== Proteins co-purifying with HA-tagged full-length CD47 from human glioblastoma cells ==

Human glioblastoma cells were transfected for 48 hours with HA-tagged full-length CD47 or a control vector. Lysates in mild detergent were then pulled down with anti-HA beads. CD47 is a multi-pass membrane protein best known as a 'don't eat me' signal that inhibits phagocytosis, and the study proposes that it also stabilizes the guidance receptor ROBO2 by sequestering the E3 ubiquitin ligase ITCH.

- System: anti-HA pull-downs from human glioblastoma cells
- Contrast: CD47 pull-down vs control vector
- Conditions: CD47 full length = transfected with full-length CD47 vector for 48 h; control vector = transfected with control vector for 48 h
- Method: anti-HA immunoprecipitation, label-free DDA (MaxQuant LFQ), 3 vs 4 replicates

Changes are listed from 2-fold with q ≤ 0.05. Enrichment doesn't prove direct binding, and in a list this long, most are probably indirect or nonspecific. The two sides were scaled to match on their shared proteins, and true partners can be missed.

Of 1172 proteins tested, 200 were enriched.

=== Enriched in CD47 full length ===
- Sodium bicarbonate cotransporter 3 (SLC4A7) [32-fold, 3/3 agree]
- Semaphorin-7A (SEMA7A) [26-fold, 3/3 agree]
- Syntaxin-8 (STX8) [24-fold, 3/3 agree]
- Vesicle-fusing ATPase (NSF) [15-fold, 3/3 agree]
- V-type proton ATPase subunit d 1 (ATP6V0D1) [15-fold, 3/3 agree]
- V-type proton ATPase 116 kDa subunit a 2 (ATP6V0A2) [14-fold, 3/3 agree]
- V-type proton ATPase 116 kDa subunit a 1 (ATP6V0A1) [13-fold, 3/3 agree]
- Sec1 family domain-containing protein 1 (SCFD1) [13-fold, 3/3 agree]
- Solute carrier family 12 member 4 (SLC12A4) [11-fold, 3/3 agree]
- Golgi integral membrane protein 4 (GOLIM4) [11-fold, 3/3 agree]
- Stomatin (STOM) [10-fold, 3/3 agree]
- Synaptosomal-associated protein 23 (SNAP23) [9.5-fold, 3/3 agree]
- V-type proton ATPase subunit B, brain isoform (ATP6V1B2) [9.4-fold, 3/3 agree]
- Plasma membrane calcium-transporting ATPase 1 (ATP2B1) [9.2-fold, 3/3 agree]
- V-type proton ATPase 116 kDa subunit a 3 (TCIRG1) [8.4-fold, 3/3 agree]
- Syntaxin-12 (STX12) [8.3-fold, 3/3 agree]
- Flotillin-1 (FLOT1) [8-fold, 3/3 agree]
- Serine incorporator 1 (SERINC1) [7.4-fold, 3/3 agree]
- Glioma pathogenesis-related protein 1 (GLIPR1) [7.2-fold, 3/3 agree]
- Vesicle transport through interaction with t-SNAREs homolog 1B (VTI1B) [7.1-fold, 3/3 agree]
- Myoferlin (MYOF) [6.6-fold, 3/3 agree]
- Flotillin-2 (FLOT2) [6.2-fold, 3/3 agree]
- Amino acid transporter heavy chain SLC3A2 (SLC3A2) [6.1-fold, 3/3 agree]
- Metalloreductase STEAP3 (STEAP3) [6-fold, 3/3 agree]
- V-type proton ATPase catalytic subunit A (ATP6V1A) [6-fold, 3/3 agree]
- Calcium-transporting ATPase type 2C member 1 (ATP2C1) [5.8-fold, 3/3 agree]
- NPC intracellular cholesterol transporter 1 (NPC1) [5.8-fold, 3/3 agree]
- CD44 antigen (CD44) [5.6-fold, 3/3 agree]
- 5'-nucleotidase (NT5E) [5.4-fold, 3/3 agree]
- Atlastin-3 (ATL3) [5.2-fold, 3/3 agree]
- Transferrin receptor protein 1 (TFRC) [5.2-fold, 3/3 agree]
- Transmembrane 9 superfamily member 4 (TM9SF4) [5.1-fold, 3/3 agree]
- Solute carrier family 2, facilitated glucose transporter member 1 (SLC2A1) [5-fold, 3/3 agree]
- Microtubule actin crosslinking factor 1 (MACF1) [5-fold, 3/3 agree]
- Monocarboxylate transporter 1 (SLC16A1) [5-fold, 3/3 agree]
- Transmembrane 9 superfamily member 2 (TM9SF2) [5-fold, 3/3 agree]
- Urokinase-type plasminogen activator (PLAU) [4.9-fold, 3/3 agree]
- Calcineurin B homologous protein 1 (CHP1) [4.5-fold, 3/3 agree]
- Transmembrane emp24 domain-containing protein 4 (TMED4) [4.5-fold, 3/3 agree]
- Lipase maturation factor 2 (LMF2) [4.5-fold, 3/3 agree]
- Endoplasmic reticulum junction formation protein lunapark (LNPK) [4.5-fold, 3/3 agree]
- Monocarboxylate transporter 4 (SLC16A3) [4.5-fold, 3/3 agree]
- Adenosine 3'-phospho 5'-phosphosulfate transporter 1 (SLC35B2) [4.4-fold, 3/3 agree]
- Integrin alpha-3 (ITGA3) [4.3-fold, 3/3 agree]
- Sodium/potassium-transporting ATPase subunit alpha-1 (ATP1A1) [4.2-fold, 3/3 agree]
- Type-1 angiotensin II receptor-associated protein (AGTRAP) [4-fold, 3/3 agree]
- Caveolae-associated protein 3 (CAVIN3) [3.9-fold, 3/3 agree]
- Alpha-soluble NSF attachment protein (NAPA) [3.9-fold, 3/3 agree]
- Ras-related protein Rab-18 (RAB18) [3.8-fold, 3/3 agree]
- Guanine nucleotide-binding protein G(i) subunit alpha-3 (GNAI3) [3.8-fold, 3/3 agree]
- Integrin beta-1 (ITGB1) [3.8-fold, 3/3 agree]
- HLA class II histocompatibility antigen, DRB1 beta chain (HLA-DRB1) [3.7-fold, 3/3 agree]
- Syntaxin-5 (STX5) [3.5-fold, 3/3 agree]
- Protein jagunal homolog 1 (JAGN1) [3.5-fold, 2/2 agree]
- HLA class II histocompatibility antigen gamma chain (CD74) [3.5-fold, 3/3 agree]
- Polypeptide N-acetylgalactosaminyltransferase 2 (GALNT2) [3.5-fold, 3/3 agree]
- Programmed cell death 6-interacting protein (PDCD6IP) [3.5-fold, 3/3 agree]
- Putative divalent cation/proton antiporter TMEM165 (TMEM165) [3.5-fold, 3/3 agree]
- Guanine nucleotide-binding protein G(i) subunit alpha-2 (GNAI2) [3.4-fold, 3/3 agree]
- Golgi SNAP receptor complex member 1 (GOSR1) [3.4-fold, 3/3 agree]
- Kinesin-1 heavy chain (KIF5B) [3.3-fold, 3/3 agree]
- Transmembrane emp24 domain-containing protein 5 (TMED5) [3.3-fold, 3/3 agree]
- ATP synthase F(1) complex subunit gamma, mitochondrial (ATP5F1C) [3.2-fold, 3/3 agree]
- Oxysterol-binding protein-related protein 8 (OSBPL8) [3.2-fold, 3/3 agree]
- Anoctamin-10 (ANO10) [3.1-fold, 3/3 agree]
- Caveolin-1 (CAV1) [3.1-fold, 3/3 agree]
- Endonuclease domain-containing 1 protein (ENDOD1) [3-fold, 3/3 agree]
- Galectin-1 (LGALS1) [3-fold, 3/3 agree]
- Protein wntless homolog (WLS) [3-fold, 3/3 agree]
- Syntenin-1 (SDCBP) [3-fold, 3/3 agree]
- Ras-related protein Rab-13 (RAB13) [2.9-fold, 3/3 agree]
- Golgi SNAP receptor complex member 2 (GOSR2) [2.9-fold, 3/3 agree]
- ER membrane protein complex subunit 5 (MMGT1) [2.9-fold, 3/3 agree]
- HLA class I histocompatibility antigen, A alpha chain (HLA-A) [2.9-fold, 3/3 agree]
- Transmembrane emp24 domain-containing protein 10 (TMED10) [2.9-fold, 3/3 agree]
- ATP synthase F(1) complex subunit beta, mitochondrial (ATP5F1B) [2.8-fold, 3/3 agree]
- Transmembrane and ubiquitin-like domain-containing protein 1 (TMUB1) [2.8-fold, 3/3 agree]
- Signal peptidase complex subunit 1 (SPCS1) [2.8-fold, 3/3 agree]
- Endoplasmic reticulum metallopeptidase 1 (ERMP1) [2.8-fold, 3/3 agree]
- Endoplasmic reticulum-Golgi intermediate compartment protein 1 (ERGIC1) [2.8-fold, 3/3 agree]
- Vesicle-trafficking protein SEC22b (SEC22B) [2.7-fold, 3/3 agree]
- B-cell receptor-associated protein 31 (BCAP31) [2.7-fold, 3/3 agree]
- Protein kinase C alpha type (PRKCA) [2.7-fold, 3/3 agree]
- Coatomer subunit gamma-1 (COPG1) [2.6-fold, 3/3 agree]
- Transmembrane emp24 domain-containing protein 2 (TMED2) [2.6-fold, 3/3 agree]
- Transmembrane protein 205 (TMEM205) [2.6-fold, 3/3 agree]
- Transmembrane emp24 domain-containing protein 9 (TMED9) [2.5-fold, 3/3 agree]
- Caveolae-associated protein 1 (CAVIN1) [2.5-fold, 3/3 agree]
- Sterol O-acyltransferase 1 (SOAT1) [2.5-fold, 3/3 agree]
- ATP synthase F(0) complex subunit f, mitochondrial (ATP5MF) [2.4-fold, 3/3 agree]
- Oxysterol-binding protein-related protein 3 (OSBPL3) [2.4-fold, 3/3 agree]
- BCL2/adenovirus E1B 19 kDa protein-interacting protein 3 (BNIP3) [2.4-fold, 3/3 agree]
- Protein transport protein Sec61 subunit beta (SEC61B) [2.4-fold, 3/3 agree]
- Man(5)GlcNAc(2)-PP-dolichol translocation protein RFT1 (RFT1) [2.4-fold, 3/3 agree]
- Dolichyl-diphosphooligosaccharide--protein glycosyltransferase subunit DAD1 (DAD1) [2.3-fold, 3/3 agree]
- Endoplasmic reticulum-Golgi intermediate compartment protein 3 (ERGIC3) [2.3-fold, 3/3 agree]
- ER membrane protein complex subunit 4 (EMC4) [2.3-fold, 3/3 agree]
- GPI-anchor transamidase component PIGU (PIGU) [2.3-fold, 3/3 agree]
- GPI-anchor transamidase (PIGK) [2.3-fold, 3/3 agree]
- Ceramide synthase 2 (CERS2) [2.3-fold, 3/3 agree]
- Lamina-associated polypeptide 2, isoforms beta/gamma (TMPO) [2.2-fold, 3/3 agree]
- Sphingolipid delta(4)-desaturase DES1 (DEGS1) [2.2-fold, 3/3 agree]
- Protein YIF1B (YIF1B) [2.2-fold, 3/3 agree]
- Ras-related protein Rap-1A (RAP1A) [2.2-fold, 3/3 agree]
- Antigen peptide transporter 2 (TAP2) [2.2-fold, 3/3 agree]
- Ferritin heavy chain (FTH1) [2.2-fold, 3/3 agree]
- Chloride channel CLIC-like protein 1 (CLCC1) [2.1-fold, 3/3 agree]
- Erlin-2 (ERLIN2) [2.1-fold, 3/3 agree]
- Protein S100-A6 (S100A6) [2.1-fold, 2/2 agree]
- Ras-related C3 botulinum toxin substrate 2 (RAC2/RAC3) [2.1-fold, 3/3 agree]
- ADP-ribosylation factor 4 (ARF4) [2.1-fold, 3/3 agree]
- Transmembrane emp24 domain-containing protein 7 (TMED7) [2.1-fold, 3/3 agree]
- Formin-like protein 3 (FMNL3) [2.1-fold, 3/3 agree]
- Inositol 1,4,5-trisphosphate-gated calcium channel ITPR3 (ITPR3) [2.1-fold, 3/3 agree]
- Dystonin (DST) [2.1-fold, 3/3 agree]
- Transitional endoplasmic reticulum ATPase (VCP) [2.1-fold, 3/3 agree]
- Coatomer subunit beta (COPB1) [2.1-fold, 3/3 agree]
- Major facilitator superfamily domain-containing protein 10 (MFSD10) [2.1-fold, 3/3 agree]
- GPI-anchor transamidase component PIGS (PIGS) [2-fold, 3/3 agree]
- Coatomer subunit beta' (COPB2) [2-fold, 3/3 agree]
- Protein YIF1A (YIF1A) [2-fold, 3/3 agree]
- Acyl-CoA-binding domain-containing protein 5 (ACBD5) [2-fold, 3/3 agree]

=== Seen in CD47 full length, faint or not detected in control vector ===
- Leukocyte surface antigen CD47 (CD47) [3/3 replicates]
- CD63 antigen (CD63) [3/3 replicates]
- Ragulator complex protein LAMTOR1 (LAMTOR1) [3/3 replicates]
- Ragulator complex protein LAMTOR5 (LAMTOR5) [3/3 replicates]
- Protein lifeguard 3 (TMBIM1) [3/3 replicates]
- Galectin-3 (LGALS3) [3/3 replicates]
- V-type proton ATPase subunit S1 (ATP6AP1) [3/3 replicates]
- Phospholipid phosphatase 3 (PLPP3) [3/3 replicates]
- Synaptojanin-2-binding protein (SYNJ2BP) [3/3 replicates]
- Vesicle-associated membrane protein 3 (VAMP3) [3/3 replicates]
- Transmembrane protein 120A (TMEM120A) [3/3 replicates]
- Neutral amino acid transporter B(0) (SLC1A5) [3/3 replicates]
- Golgi reassembly-stacking protein 2 (GORASP2) [3/3 replicates]
- Secretory carrier-associated membrane protein 2 (SCAMP2) [3/3 replicates]
- Charged multivesicular body protein 4b (CHMP4B) [3/3 replicates]
- ORM1-like protein 1 (ORMDL1/ORMDL2) [3/3 replicates]
- V-type proton ATPase subunit G 1 (ATP6V1G1) [3/3 replicates]
- Vacuole membrane protein 1 (VMP1) [3/3 replicates]
- High affinity cationic amino acid transporter 1 (SLC7A1) [3/3 replicates]
- HLA class II histocompatibility antigen, DR alpha chain (HLA-DRA) [3/3 replicates]
- Calcium-activated potassium channel subunit alpha-1 (KCNMA1) [3/3 replicates]
- H(+)/Cl(-) exchange transporter 3 (CLCN3) [3/3 replicates]
- Secretory carrier-associated membrane protein 3 (SCAMP3) [3/3 replicates]
- Sodium/hydrogen exchanger 6 (SLC9A6) [3/3 replicates]
- H(+)/Cl(-) exchange transporter 7 (CLCN7) [3/3 replicates]
- Proton-coupled zinc antiporter SLC30A1 (SLC30A1) [3/3 replicates]
- Sodium-coupled neutral amino acid symporter 2 (SLC38A2) [3/3 replicates]
- Retinoic acid-induced protein 3 (GPRC5A) [3/3 replicates]
- Sodium/hydrogen exchanger 7 (SLC9A7) [3/3 replicates]
- Transmembrane protein 237 (TMEM237) [3/3 replicates]
- Uncharacterized protein KIAA2013 (KIAA2013) [3/3 replicates]
- Syntaxin-10 (STX10) [3/3 replicates]
- Cadherin-13 (CDH13) [3/3 replicates]
- Reticulon-4 (RTN4) [3/3 replicates]
- Golgin subfamily B member 1 (GOLGB1) [3/3 replicates]
- Mechanosensitive cation channel TMEM63B (TMEM63B) [3/3 replicates]
- Prolyl endopeptidase FAP (FAP) [3/3 replicates]
- Vesicle transport protein SEC20 (BNIP1) [3/3 replicates]
- Protein THEM6 (THEM6) [3/3 replicates]
- ATP synthase peripheral stalk subunit b, mitochondrial (ATP5PB) [3/3 replicates]
- Excitatory amino acid transporter 1 (SLC1A3) [3/3 replicates]
- E3 ubiquitin-protein ligase Itchy homolog (ITCH) [3/3 replicates]
- Transmembrane protein 256 (TMEM256) [3/3 replicates]
- Golgin subfamily A member 7 (GOLGA7) [3/3 replicates]
- H(+)/Cl(-) exchange transporter 6 (CLCN6) [3/3 replicates]
- Mannose-P-dolichol utilization defect 1 protein (MPDU1) [3/3 replicates]
- Piezo-type mechanosensitive ion channel component 1 (PIEZO1) [3/3 replicates]
- Broad substrate specificity ATP-binding cassette transporter ABCG2 (ABCG2) [3/3 replicates]
- Presenilin-2 (PSEN2) [3/3 replicates]
- Cell cycle control protein 50A (TMEM30A) [3/3 replicates]
- Galectin-8 (LGALS8) [3/3 replicates]
- STARD3 N-terminal-like protein (STARD3NL) [3/3 replicates]
- Electrogenic sodium bicarbonate cotransporter 1 (SLC4A4) [3/3 replicates]
- Galactosylgalactosylxylosylprotein 3-beta-glucuronosyltransferase 3 (B3GAT3) [3/3 replicates]
- Exostosin-like 2 (EXTL2) [3/3 replicates]
- Sodium-dependent phosphate transporter 1 (SLC20A1) [3/3 replicates]
- Guanine nucleotide-binding protein G(I)/G(S)/G(O) subunit gamma-12 (GNG12) [3/3 replicates]
- Claudin domain-containing protein 1 (CLDND1) [3/3 replicates]
- E3 ubiquitin-protein ligase CHIP (STUB1) [3/3 replicates]
- Matrix metalloproteinase-14 (MMP14) [3/3 replicates]
- Transmembrane protein 14C (TMEM14C) [3/3 replicates]
- Synaptotagmin-11 (SYT11) [3/3 replicates]
- ATP-binding cassette sub-family B member 6 (ABCB6) [3/3 replicates]
- Serine palmitoyltransferase 1 (SPTLC1) [3/3 replicates]
- Synaptophysin-like protein 1 (SYPL1) [3/3 replicates]
- Fatty acid CoA ligase Acsl3 (ACSL3) [3/3 replicates]
- Vang-like protein 1 (VANGL1) [3/3 replicates]
- ATP synthase peripheral stalk subunit OSCP, mitochondrial (ATP5PO) [3/3 replicates]
- Suppressor of tumorigenicity 7 protein (ST7) [3/3 replicates]
- Phospholipid-transporting ATPase IG (ATP11C) [3/3 replicates]
- Phospholipid scramblase 1 (PLSCR1) [3/3 replicates]
- Delta(24)-sterol reductase (DHCR24) [3/3 replicates]
- Syntaxin-7 (STX7) [3/3 replicates]
- Palmitoyltransferase ZDHHC5 (ZDHHC5) [3/3 replicates]
- Two pore channel protein 1 (TPCN1) [3/3 replicates]
- Sphingosine-1-phosphate phosphatase 1 (SGPP1) [3/3 replicates]
- Vacuolar protein sorting-associated protein 45 (VPS45) [3/3 replicates]
- Transmembrane protein 115 (TMEM115) [3/3 replicates]

The enriched proteins are almost all membrane and membrane-trafficking components: V-type ATPase subunits, SNARE machinery (STX8, STX12, SNAP23, VTI1B, VAMP3, NSF, SCFD1), flotillins and stomatin, and endolysosomal proteins such as CD63, NPC1 and the Ragulator subunits LAMTOR1 and LAMTOR5. Because detergent-solubilized membranes can carry neighbouring proteins along with a membrane-embedded bait, many of these may share microdomains or vesicles with CD47 rather than bind it directly.